## Benzoic acid

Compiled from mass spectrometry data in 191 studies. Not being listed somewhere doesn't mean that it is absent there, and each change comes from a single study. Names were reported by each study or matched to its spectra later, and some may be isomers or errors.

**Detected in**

  blood plasma (Homo sapiens) | 30 studies
  blood serum (Mus musculus) | 15 studies
  blood serum (Homo sapiens) | 14 studies
  liver (Mus musculus) | 9 studies
  feces (Homo sapiens) | 8 studies
  urine (Homo sapiens) | 7 studies
  blood plasma (Mus musculus) | 7 studies
  skeletal muscle (Mus musculus) | 5 studies
  cerebrospinal fluid (Homo sapiens) | 4 studies
  lung (Mus musculus) | 4 studies
  blood plasma (Rattus norvegicus) | 4 studies
  saliva (Homo sapiens) | 3 studies
  heart (Mus musculus) | 3 studies
  cecal contents (Mus musculus) | 3 studies
  feces (Mus musculus) | 3 studies
  heart (Rattus norvegicus) | 3 studies
  whole body (Drosophila melanogaster) | 2 studies
  cultured cells (Escherichia coli) | 2 studies
  liver (Homo sapiens) | 2 studies
  brain (Mus musculus) | 2 studies
  gastrocnemius muscle (Mus musculus) | 2 studies
  bone marrow-derived macrophages (Mus musculus) | 2 studies
  colon contents (Mus musculus) | 2 studies
  liver (Rattus norvegicus) | 2 studies
  right ventricle (Rattus norvegicus) | 2 studies
  feces (microbial community with Homo sapiens) | 2 studies
  eggs (Aedes albopictus) | 1 study
  cultured cells (Auxenochlorella protothecoides) | 1 study
  blood serum (Bos indicus) | 1 study
  blood plasma (Bos taurus) | 1 study
  uterine fluid (Bos taurus) | 1 study
  skeletal muscle (Bos taurus) | 1 study
  duodenum (Canis lupus familiaris) | 1 study
  ileum (Canis lupus familiaris) | 1 study
  colon (Canis lupus familiaris) | 1 study
  rectum (Canis lupus familiaris) | 1 study
  MDCK cells (Canis lupus familiaris) | 1 study
  whole larvae (Centroptilum triangulifer) | 1 study
  cultured cells (Chlamydomonas reinhardtii) | 1 study
  root (Cynodon transvaalensis with Belonolaimus longicaudatus) | 1 study
  larva (Danio rerio) | 1 study
  brain (Danio rerio) | 1 study
  eye (Danio rerio) | 1 study
  fin (Danio rerio) | 1 study
  heart (Danio rerio) | 1 study
  intestine (Danio rerio) | 1 study
  liver (Danio rerio) | 1 study
  muscle (Danio rerio) | 1 study
  blood serum (Danio rerio) | 1 study
  head (Drosophila melanogaster) | 1 study
  whole body (Drosophila pseudoobscura) | 1 study
  whole body (Drosophila sechellia) | 1 study
  whole body (Drosophila simulans) | 1 study
  colonized wood (Exidia glandulosa with Fagus sylvatica) | 1 study
  feces (Felis catus) | 1 study
  pancreas (Homo sapiens) | 1 study
  MDA-MB-468 cells (Homo sapiens) | 1 study
  scalp (Homo sapiens) | 1 study
  armpit skin surface (Homo sapiens) | 1 study
  melanoma cells (Homo sapiens) | 1 study
  pancreatic cyst fluid (Homo sapiens) | 1 study
  BeWo cells (Homo sapiens) | 1 study
  pluripotent stem cells (Homo sapiens) | 1 study
  induced neurons (Homo sapiens) | 1 study
  muscle (Homo sapiens) | 1 study
  PC-3 cells (Homo sapiens) | 1 study
  K562 cells (Homo sapiens) | 1 study
  blood serum (Homo sapiens with Plasmodium falciparum) | 1 study
  feces (Homo sapiens with microbial community) | 1 study
  intestinal lumen (Homo sapiens) | 1 study
  stool (Homo sapiens) | 1 study
  hPSC-derived Schwann cells (Homo sapiens) | 1 study
  amniotic fluid (Homo sapiens) | 1 study
  HEK293 cells (Homo sapiens) | 1 study
  HEK293T cells (Homo sapiens) | 1 study
  IMR-90 cells (Homo sapiens) | 1 study
  hepatic portal vein serum (Macaca fascicularis) | 1 study
  pupa (Megachile rotundata) | 1 study
  juvenile (Metacarcinus magister) | 1 study
  blood plasma (Mirounga angustirostris) | 1 study
  colonized wood (Mucidula mucida with Fagus sylvatica) | 1 study
  bone marrow (Mus musculus) | 1 study
  kidney (Mus musculus) | 1 study
  glioblastoma neurospheres (Mus musculus) | 1 study
  placenta (Mus musculus) | 1 study
  heart left ventricle (Mus musculus) | 1 study
  cecal contents (Mus musculus with Clostridioides difficile) | 1 study
  blood serum (Mus musculus with Pseudomonas aeruginosa) | 1 study
  blood (Mus musculus) | 1 study
  kidney cortex (Mus musculus) | 1 study
  soft tissue sarcoma (Mus musculus) | 1 study
  blood plasma (Mus musculus with Plasmodium chabaudi) | 1 study
  hippocampus (Mus musculus) | 1 study
  hypothalamus (Mus musculus) | 1 study
  medulla (Mus musculus) | 1 study
  midbrain (Mus musculus) | 1 study
  olfactory bulb (Mus musculus) | 1 study
  pons (Mus musculus) | 1 study
  thalamus (Mus musculus) | 1 study
  basal ganglia (Mus musculus) | 1 study
  cecum (Mus musculus with Escherichia coli) | 1 study
  cecum (Mus musculus) | 1 study
  heart ventricle (Mus musculus) | 1 study
  subcutaneous adipose tissue (Mus musculus) | 1 study
  spleen B cells (Mus musculus) | 1 study
  hypothalamus neurons (Mus musculus) | 1 study
  dorsal root ganglion (Mus musculus) | 1 study
  colon mucosa (Mus musculus) | 1 study
  stomach contents (Mus musculus) | 1 study
  proximal small intestine contents (Mus musculus) | 1 study
  mid small intestine contents (Mus musculus) | 1 study
  distal small intestine contents (Mus musculus) | 1 study
  feces (Mus musculus with Limosilactobacillus reuteri) | 1 study
  CD8+ T cells (Mus musculus) | 1 study
  grain (Oryza sativa) | 1 study
  whole plant (Oryza sativa) | 1 study
  rumen fluid (Ovis aries) | 1 study
  leaf (Populus tremula x Populus tremuloides) | 1 study
  brain (Rattus norvegicus) | 1 study
  duodenum (Rattus norvegicus) | 1 study
  ileum (Rattus norvegicus) | 1 study
  placenta (Rattus norvegicus) | 1 study
  amniotic fluid (Rattus norvegicus) | 1 study
  blood serum (Rattus norvegicus) | 1 study
  hippocampus (Rattus norvegicus) | 1 study
  lung (Rattus norvegicus) | 1 study
  urine (Rattus norvegicus) | 1 study
  cerebral cortex (Rattus norvegicus) | 1 study
  cultured cells (Salmonella enterica) | 1 study
  seed (Solanum lycopersicum with Solanum pimpinellifolium) | 1 study
  cultured cells (Staphylococcus aureus) | 1 study
  feces (Sus scrofa) | 1 study
  feces (Sus scrofa with Escherichia coli) | 1 study
  liver (Sus scrofa) | 1 study
  blood plasma (Tamiasciurus hudsonicus) | 1 study
  wine (Vitis vinifera) | 1 study
  feces (microbial community with Canis lupus familiaris) | 1 study

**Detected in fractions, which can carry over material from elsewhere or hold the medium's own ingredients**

  HL-1 cells, culture medium (Mus musculus) | 2 studies
  cultured cells, culture medium (Escherichia coli) | 1 study
  BeWo cells, culture medium (Homo sapiens) | 1 study
  skeletal muscle, mitochondrial matrix (Mus musculus) | 1 study
  skeletal muscle, extramitochondrial buffer (Mus musculus) | 1 study
  skeletal muscle, mitochondria (Mus musculus) | 1 study
  C2C12 myotubes, culture medium (Mus musculus) | 1 study
  brain, tissue homogenate supernatant (Mus musculus with Staphylococcus aureus) | 1 study
  galea, tissue homogenate supernatant (Mus musculus with Staphylococcus aureus) | 1 study
  periprosthetic tissue, tissue homogenate supernatant (Mus musculus with Staphylococcus aureus) | 1 study
  reactor water, culture medium (microbial community) | 1 study

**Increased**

  cardiogenic shock vs ambulatory controls, in plasma from adult humans: 2.3-fold (n=19)
  ozone vs air exposure, both on normal drinking water, in serum of adult male C57BL/6J mice: 1.9-fold (n=8)
  Plasmodium falciparum infection vs non-infected, in serum of children from Burkina Faso: 1.5-fold (n=53)
  LPS priming and ATP stimulation vs untreated, in bone marrow-derived macrophages from mice, cultured with L929-conditioned medium: 1.6-fold (n=4)
  24 h after C. difficile challenge vs before challenge, in cecal content of cefoperazone-treated adult C57BL/6 mice: 2.4-fold (n=7)
  30 h after C. difficile challenge vs before challenge, in cecal content of cefoperazone-treated adult C57BL/6 mice: 1.7-fold (n=7)
  high-cellulose purified diet vs low-fiber purified diet, both with anti-PD-1, in feces of female C57BL/6J mice bearing subcutaneous tumors: 1.9-fold (n=6)
  ozone (2 ppm, 3 h) vs room air in WT mice, in lungs of 10-week-old female WT C57BL/6J mice: 1.6-fold (n=8)
  ozone (2 ppm, 3 h) vs room air in db/db mice, in lungs of 10-week-old female db/db mice: 1.5-fold (n=8)
  ozone vs air, both on control water, in lung tissue of adult male C57BL/6J mice: 2.1-fold (n=8)
  hyperoxia (>95% O2) vs room air, saline-treated, in lungs of adult female C57BL/6 mice: 1.6-fold (n=3)
  cows with metritis vs matched cows without metritis, on the day of metritis diagnosis, in uterine fluid of Holstein dairy cows: 1.5-fold (n=52)
  fasting for 4 hours vs fed ad libitum, in whole Caenorhabditis elegans worms: quantified only in fasted 4 h (n=3)

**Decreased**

  albiflorin vs saline, in chronically stressed rats, in plasma of adult male Sprague-Dawley rats: 1.8-fold (n=8)
  cholelithiasis with Liver-Gallbladder Damp-Heat syndrome vs healthy, in serum of adults with cholelithiasis vs serum of adults: 1.7-fold (n=28)
  day 7 vs day 3 post-infection, in galea homogenate supernatant from C57BL/6J mice with S. aureus craniotomy infection: 3.8-fold (n=5)
  day 14 vs day 3 post-infection, in galea homogenate supernatant from C57BL/6J mice with S. aureus craniotomy infection: 3.1-fold (n=5)
  2.0% PEG6000 vs no PEG6000 in AtGolS2 line 5, in leaves of in vitro cultured hybrid aspen T89 shoots: 1.8-fold (n=5)
  zinc sulfate (300 µmol/L, 1 week) vs untreated, in young leaves of hydroponically grown Amaranthus caudatus plants: 1.7-fold (n=3)

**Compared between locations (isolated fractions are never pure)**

  galea vs brain, day 3 post-infection, in Mus musculus tissue homogenate supernatant: 3.9-fold higher (n=5)